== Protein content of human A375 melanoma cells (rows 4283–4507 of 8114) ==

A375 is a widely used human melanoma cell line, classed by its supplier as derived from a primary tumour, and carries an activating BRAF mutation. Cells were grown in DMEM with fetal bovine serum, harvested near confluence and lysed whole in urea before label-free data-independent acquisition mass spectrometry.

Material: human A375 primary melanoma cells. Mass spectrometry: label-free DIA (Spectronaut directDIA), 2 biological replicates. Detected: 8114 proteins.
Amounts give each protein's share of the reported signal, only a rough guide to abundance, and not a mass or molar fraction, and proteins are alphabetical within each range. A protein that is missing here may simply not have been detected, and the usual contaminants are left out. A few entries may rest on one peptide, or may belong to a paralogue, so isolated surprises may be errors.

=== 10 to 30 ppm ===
{"gene": "AAMDC", "name": "Mth938 domain-containing protein"}
{"gene": "ABCB10", "name": "ATP-binding cassette sub-family B member 10, mitochondrial"}
{"gene": "ACSF2", "name": "Medium-chain acyl-CoA ligase ACSF2, mitochondrial"}
{"gene": "ACTMAP", "name": "Actin maturation protease"}
{"gene": "AGO1", "name": "Protein argonaute-1"}
{"gene": "AHCTF1", "name": "Protein ELYS"}
{"gene": "ALG2", "name": "Alpha-1,3/1,6-mannosyltransferase ALG2"}
{"gene": "ANO10", "name": "Anoctamin-10"}
{"gene": "ARHGAP18", "name": "Rho GTPase-activating protein 18"}
{"gene": "ARHGAP45", "name": "Rho GTPase-activating protein 45"}
{"gene": "ASAP2", "name": "Arf-GAP with SH3 domain, ANK repeat and PH domain-containing protein 2"}
{"gene": "ATG13", "name": "Autophagy-related protein 13"}
{"gene": "ATG16L1", "name": "Autophagy-related protein 16-1"}
{"gene": "ATG5", "name": "Autophagy protein 5"}
{"gene": "ATRAID", "name": "All-trans retinoic acid-induced differentiation factor"}
{"gene": "ATRX", "name": "Transcriptional regulator ATRX"}
{"gene": "BAK1", "name": "Bcl-2 homologous antagonist/killer"}
{"gene": "BCL10", "name": "B-cell lymphoma/leukemia 10"}
{"gene": "BLOC1S2", "name": "Biogenesis of lysosome-related organelles complex 1 subunit 2"}
{"gene": "BLOC1S4", "name": "Biogenesis of lysosome-related organelles complex 1 subunit 4"}
{"gene": "C5orf22", "name": "UPF0489 protein C5orf22"}
{"gene": "CAMK4", "name": "Calcium/calmodulin-dependent protein kinase type IV"}
{"gene": "CAMSAP2", "name": "Calmodulin-regulated spectrin-associated protein 2"}
{"gene": "CARMIL2", "name": "Capping protein, Arp2/3 and myosin-I linker protein 2"}
{"gene": "CAV2", "name": "Caveolin-2"}
{"gene": "CCDC90B", "name": "Coiled-coil domain-containing protein 90B, mitochondrial"}
{"gene": "CD151", "name": "CD151 antigen"}
{"gene": "CDC42EP4", "name": "Cdc42 effector protein 4"}
{"gene": "CDK12", "name": "Cyclin-dependent kinase 12"}
{"gene": "CEP43", "name": "Centrosomal protein 43"}
{"gene": "CEP44", "name": "Centrosomal protein of 44 kDa"}
{"gene": "CHCHD5", "name": "Coiled-coil-helix-coiled-coil-helix domain-containing protein 5"}
{"gene": "CHMP6", "name": "Charged multivesicular body protein 6"}
{"gene": "CNOT8", "name": "CCR4-NOT transcription complex subunit 8"}
{"gene": "COLGALT2", "name": "Procollagen galactosyltransferase 2"}
{"gene": "COMMD9", "name": "COMM domain-containing protein 9"}
{"gene": "CTU1", "name": "Cytoplasmic tRNA 2-thiolation protein 1"}
{"gene": "D2HGDH", "name": "D-2-hydroxyglutarate dehydrogenase, mitochondrial"}
{"gene": "DAGLB", "name": "Diacylglycerol lipase-beta"}
{"gene": "DAXX", "name": "Death domain-associated protein 6"}
{"gene": "DDX28", "name": "Probable ATP-dependent RNA helicase DDX28"}
{"gene": "DECR2", "name": "Peroxisomal 2,4-dienoyl-CoA reductase [(3E)-enoyl-CoA-producing]"}
{"gene": "DHRS3", "name": "Short-chain dehydrogenase/reductase 3"}
{"gene": "DIAPH2", "name": "Protein diaphanous homolog 2"}
{"gene": "DNAJC10", "name": "DnaJ homolog subfamily C member 10"}
{"gene": "DNAJC6", "name": "Auxilin"}
{"gene": "DNMT1", "name": "DNA (cytosine-5)-methyltransferase 1"}
{"gene": "DNTTIP1", "name": "Deoxynucleotidyltransferase terminal-interacting protein 1"}
{"gene": "DOCK1", "name": "Dedicator of cytokinesis protein 1"}
{"gene": "DOCK10", "name": "Dedicator of cytokinesis protein 10"}
{"gene": "EHMT1", "name": "Histone-lysine N-methyltransferase EHMT1"}
{"gene": "EI24", "name": "Etoposide-induced protein 2.4 homolog"}
{"gene": "EIF1AX", "name": "Eukaryotic translation initiation factor 1A, X-chromosomal"}
{"gene": "ENG", "name": "Endoglin"}
{"gene": "EPN2", "name": "Epsin-2"}
{"gene": "ERAL1", "name": "GTPase Era, mitochondrial"}
{"gene": "EXOC6", "name": "Exocyst complex component 6"}
{"gene": "FABP7", "name": "Fatty acid-binding protein, brain"}
{"gene": "FAM118B", "name": "Protein FAM118B"}
{"gene": "FAM169A", "name": "Soluble lamin-associated protein of 75 kDa"}
{"gene": "FAM20B", "name": "Glycosaminoglycan xylosylkinase"}
{"gene": "FAM219A", "name": "Protein FAM219A"}
{"gene": "FAM234A", "name": "Protein FAM234A"}
{"gene": "FBLIM1", "name": "Filamin-binding LIM protein 1"}
{"gene": "FDX1", "name": "Adrenodoxin, mitochondrial"}
{"gene": "FPGT", "name": "Fucose-1-phosphate guanylyltransferase"}
{"gene": "FTSJ1", "name": "tRNA (cytidine(32)/guanosine(34)-2'-O)-methyltransferase"}
{"gene": "FUCA1", "name": "Tissue alpha-L-fucosidase"}
{"gene": "G6PC3", "name": "Glucose-6-phosphatase 3"}
{"gene": "GALNT7", "name": "N-acetylgalactosaminyltransferase 7"}
{"gene": "GCA", "name": "Grancalcin"}
{"gene": "GCC1", "name": "GRIP and coiled-coil domain-containing protein 1"}
{"gene": "GNPAT", "name": "Dihydroxyacetone phosphate acyltransferase"}
{"gene": "GOPC", "name": "Golgi-associated PDZ and coiled-coil motif-containing protein"}
{"gene": "GOSR1", "name": "Golgi SNAP receptor complex member 1"}
{"gene": "GPATCH8", "name": "G patch domain-containing protein 8"}
{"gene": "GPR89A/GPR89B", "name": "Golgi pH regulator A"}
{"gene": "GTPBP10", "name": "GTP-binding protein 10"}
{"gene": "HDAC3", "name": "Histone deacetylase 3"}
{"gene": "HEATR5B", "name": "HEAT repeat-containing protein 5B"}
{"gene": "HPF1", "name": "Histone PARylation factor 1"}
{"gene": "HSPG2", "name": "Basement membrane-specific heparan sulfate proteoglycan core protein"}
{"gene": "INO80E", "name": "INO80 complex subunit E"}
{"gene": "INTS2", "name": "Integrator complex subunit 2"}
{"gene": "IRF2", "name": "Interferon regulatory factor 2"}
{"gene": "ITPK1", "name": "Inositol-tetrakisphosphate 1-kinase"}
{"gene": "JUND", "name": "Transcription factor JunD"}
{"gene": "KATNB1", "name": "Katanin p80 WD40 repeat-containing subunit B1"}
{"gene": "KCNN4", "name": "Intermediate conductance calcium-activated potassium channel protein 4"}
{"gene": "KHDRBS3", "name": "KH domain-containing, RNA-binding, signal transduction-associated protein 3"}
{"gene": "KRAS", "name": "GTPase KRas"}
{"gene": "L3HYPDH", "name": "Trans-3-hydroxy-L-proline dehydratase"}
{"gene": "LAGE3", "name": "EKC/KEOPS complex subunit LAGE3"}
{"gene": "LETMD1", "name": "LETM1 domain-containing protein 1"}
{"gene": "LPCAT1", "name": "Lysophosphatidylcholine acyltransferase 1"}
{"gene": "LRRC4B", "name": "Leucine-rich repeat-containing protein 4B"}
{"gene": "LYRM4", "name": "LYR motif-containing protein 4"}
{"gene": "LYSMD2", "name": "LysM and putative peptidoglycan-binding domain-containing protein 2"}
{"gene": "MALT1", "name": "Mucosa-associated lymphoid tissue lymphoma translocation protein 1"}
{"gene": "MAN1B1", "name": "Endoplasmic reticulum mannosyl-oligosaccharide 1,2-alpha-mannosidase"}
{"gene": "MAPK1IP1L", "name": "MAPK-interacting and spindle-stabilizing protein-like"}
{"gene": "MARCHF5", "name": "E3 ubiquitin-protein ligase MARCHF5"}
{"gene": "MEAF6", "name": "Chromatin modification-related protein MEAF6"}
{"gene": "MECP2", "name": "Methyl-CpG-binding protein 2"}
{"gene": "MED12", "name": "Mediator of RNA polymerase II transcription subunit 12"}
{"gene": "MED28", "name": "Mediator of RNA polymerase II transcription subunit 28"}
{"gene": "MED6", "name": "Mediator of RNA polymerase II transcription subunit 6"}
{"gene": "MGAT2", "name": "Alpha-1,6-mannosyl-glycoprotein 2-beta-N-acetylglucosaminyltransferase"}
{"gene": "MLLT11", "name": "Protein AF1q"}
{"gene": "MOB2", "name": "MOB kinase activator 2"}
{"gene": "MOSPD2", "name": "Motile sperm domain-containing protein 2"}
{"gene": "MPV17", "name": "Mitochondrial inner membrane protein Mpv17"}
{"gene": "MRPL32", "name": "Large ribosomal subunit protein bL32m"}
{"gene": "MRPL42", "name": "Large ribosomal subunit protein mL42"}
{"gene": "MRPL51", "name": "Large ribosomal subunit protein mL51"}
{"gene": "MRPL57", "name": "Large ribosomal subunit protein mL63"}
{"gene": "MTMR9", "name": "Myotubularin-related protein 9"}
{"gene": "MX1", "name": "Interferon-induced GTP-binding protein Mx1"}
{"gene": "MYO1D", "name": "Unconventional myosin-Id"}
{"gene": "MYOM1", "name": "Myomesin-1"}
{"gene": "NAA35", "name": "N-alpha-acetyltransferase 35, NatC auxiliary subunit"}
{"gene": "NCOR2", "name": "Nuclear receptor corepressor 2"}
{"gene": "NECTIN2", "name": "Nectin-2"}
{"gene": "NFU1", "name": "NFU1 iron-sulfur cluster scaffold homolog, mitochondrial"}
{"gene": "NOL4L", "name": "Nucleolar protein 4-like"}
{"gene": "NSMCE1", "name": "Non-structural maintenance of chromosomes element 1 homolog"}
{"gene": "NT5DC3", "name": "5'-nucleotidase domain-containing protein 3"}
{"gene": "NUDT9", "name": "ADP-ribose pyrophosphatase, mitochondrial"}
{"gene": "ODF2L", "name": "Protein BCAP"}
{"gene": "OSBPL11", "name": "Oxysterol-binding protein-related protein 11"}
{"gene": "OXNAD1", "name": "Oxidoreductase NAD-binding domain-containing protein 1"}
{"gene": "P4HA2", "name": "Prolyl 4-hydroxylase subunit alpha-2"}
{"gene": "PCBD1", "name": "Pterin-4-alpha-carbinolamine dehydratase"}
{"gene": "PDLIM1", "name": "PDZ and LIM domain protein 1"}
{"gene": "PIGU", "name": "GPI-anchor transamidase component PIGU"}
{"gene": "PIK3C2A", "name": "Phosphatidylinositol 4-phosphate 3-kinase C2 domain-containing subunit alpha"}
{"gene": "PLEKHA5", "name": "Pleckstrin homology domain-containing family A member 5"}
{"gene": "POFUT2", "name": "GDP-fucose protein O-fucosyltransferase 2"}
{"gene": "POLR3GL", "name": "DNA-directed RNA polymerase III subunit RPC7-like"}
{"gene": "PREX1", "name": "Phosphatidylinositol 3,4,5-trisphosphate-dependent Rac exchanger 1 protein"}
{"gene": "PRNP", "name": "Major prion protein"}
{"gene": "PRRX1", "name": "Paired mesoderm homeobox protein 1"}
{"gene": "RAB34", "name": "Ras-related protein Rab-34"}
{"gene": "RAD18", "name": "E3 ubiquitin-protein ligase RAD18"}
{"gene": "RBPMS", "name": "RNA-binding protein with multiple splicing"}
{"gene": "RDH13", "name": "Retinol dehydrogenase 13"}
{"gene": "REPS1", "name": "RalBP1-associated Eps domain-containing protein 1"}
{"gene": "RETREG3", "name": "Reticulophagy regulator 3"}
{"gene": "RP2", "name": "Protein XRP2"}
{"gene": "RPIA", "name": "Ribose-5-phosphate isomerase"}
{"gene": "RPTOR", "name": "Regulatory-associated protein of mTOR"}
{"gene": "RSRC1", "name": "Serine/Arginine-related protein 53"}
{"gene": "SCO2", "name": "Protein SCO2 homolog, mitochondrial"}
{"gene": "SCRN3", "name": "Secernin-3"}
{"gene": "SEC62", "name": "Translocation protein SEC62"}
{"gene": "SEPTIN4", "name": "Septin-4"}
{"gene": "SGF29", "name": "SAGA-associated factor 29"}
{"gene": "SH2B3", "name": "SH2B adapter protein 3"}
{"gene": "SH3PXD2A", "name": "SH3 and PX domain-containing protein 2A"}
{"gene": "SLC12A4", "name": "Solute carrier family 12 member 4"}
{"gene": "SLC25A19", "name": "Mitochondrial thiamine pyrophosphate carrier"}
{"gene": "SLC27A4", "name": "Long-chain fatty acid transport protein 4"}
{"gene": "SLC35F6", "name": "Solute carrier family 35 member F6"}
{"gene": "SLC39A1", "name": "Zinc transporter ZIP1"}
{"gene": "SMC5", "name": "Structural maintenance of chromosomes protein 5"}
{"gene": "SMUG1", "name": "Single-strand selective monofunctional uracil DNA glycosylase"}
{"gene": "SPAST", "name": "Spastin"}
{"gene": "SPATA20", "name": "Spermatogenesis-associated protein 20"}
{"gene": "SPRYD7", "name": "SPRY domain-containing protein 7"}
{"gene": "SRXN1", "name": "Sulfiredoxin-1"}
{"gene": "SS18", "name": "Protein SSXT"}
{"gene": "STK11IP", "name": "Serine/threonine-protein kinase 11-interacting protein"}
{"gene": "STX17", "name": "Syntaxin-17"}
{"gene": "STX8", "name": "Syntaxin-8"}
{"gene": "SYF2", "name": "Pre-mRNA-splicing factor SYF2"}
{"gene": "SYVN1", "name": "E3 ubiquitin-protein ligase synoviolin"}
{"gene": "TAF12", "name": "Transcription initiation factor TFIID subunit 12"}
{"gene": "TAF6", "name": "Transcription initiation factor TFIID subunit 6"}
{"gene": "TANGO6", "name": "Transport and Golgi organization protein 6 homolog"}
{"gene": "TATDN3", "name": "Deoxyribonuclease TATDN3"}
{"gene": "TAX1BP3", "name": "Tax1-binding protein 3"}
{"gene": "TCAF2", "name": "TRPM8 channel-associated factor 2"}
{"gene": "TCEAL3", "name": "Transcription elongation factor A protein-like 3"}
{"gene": "TGFBR1", "name": "TGF-beta receptor type-1"}
{"gene": "THEM6", "name": "Protein THEM6"}
{"gene": "TIMM17B", "name": "Mitochondrial import inner membrane translocase subunit Tim17-B"}
{"gene": "TIMM22", "name": "Mitochondrial import inner membrane translocase subunit Tim22"}
{"gene": "TMEM128", "name": "Transmembrane protein 128"}
{"gene": "TMEM41B", "name": "Transmembrane protein 41B"}
{"gene": "TMT1B", "name": "Thiol S-methyltransferase TMT1B"}
{"gene": "TMTC3", "name": "Protein O-mannosyl-transferase TMTC3"}
{"gene": "TOR1B", "name": "Torsin-1B"}
{"gene": "TP53BP2", "name": "Apoptosis-stimulating of p53 protein 2"}
{"gene": "TRAM1", "name": "Translocating chain-associated membrane protein 1"}
{"gene": "TRAPPC12", "name": "Trafficking protein particle complex subunit 12"}
{"gene": "TRAPPC13", "name": "Trafficking protein particle complex subunit 13"}
{"gene": "TRAPPC8", "name": "Trafficking protein particle complex subunit 8"}
{"gene": "TRIM62", "name": "E3 ubiquitin-protein ligase TRIM62"}
{"gene": "TRIP11", "name": "Thyroid receptor-interacting protein 11"}
{"gene": "TRIP4", "name": "Activating signal cointegrator 1"}
{"gene": "TRIT1", "name": "tRNA dimethylallyltransferase"}
{"gene": "TTC27", "name": "Tetratricopeptide repeat protein 27"}
{"gene": "TTC4", "name": "Tetratricopeptide repeat protein 4"}
{"gene": "TTC5", "name": "Tetratricopeptide repeat protein 5"}
{"gene": "TTC9C", "name": "Tetratricopeptide repeat protein 9C"}
{"gene": "TTYH2", "name": "Protein tweety homolog 2"}
{"gene": "TXNIP", "name": "Thioredoxin-interacting protein"}
{"gene": "UACA", "name": "Uveal autoantigen with coiled-coil domains and ankyrin repeats"}
{"gene": "UCKL1", "name": "Uridine-cytidine kinase-like 1"}
{"gene": "ULK1", "name": "Serine/threonine-protein kinase ULK1"}
{"gene": "UQCC1", "name": "Ubiquinol-cytochrome c reductase complex assembly factor 1"}
{"gene": "UTP23", "name": "rRNA-processing protein UTP23 homolog"}
{"gene": "VPS33A", "name": "Vacuolar protein sorting-associated protein 33A"}
{"gene": "VPS35L", "name": "VPS35 endosomal protein-sorting factor-like"}
{"gene": "WDR13", "name": "WD repeat-containing protein 13"}
{"gene": "WDR81", "name": "WD repeat-containing protein 81"}
{"gene": "WDR91", "name": "WD repeat-containing protein 91"}
{"gene": "WIPF2", "name": "WAS/WASL-interacting protein family member 2"}
{"gene": "WNK4", "name": "Serine/threonine-protein kinase WNK4"}
{"gene": "WRAP53", "name": "Telomerase Cajal body protein 1"}
{"gene": "YAP1", "name": "Transcriptional coactivator YAP1"}
{"gene": "YIF1B", "name": "Protein YIF1B"}
{"gene": "ZCCHC9", "name": "Zinc finger CCHC domain-containing protein 9"}
{"gene": "ZFAND3", "name": "AN1-type zinc finger protein 3"}
{"gene": "ZNF330", "name": "Zinc finger protein 330"}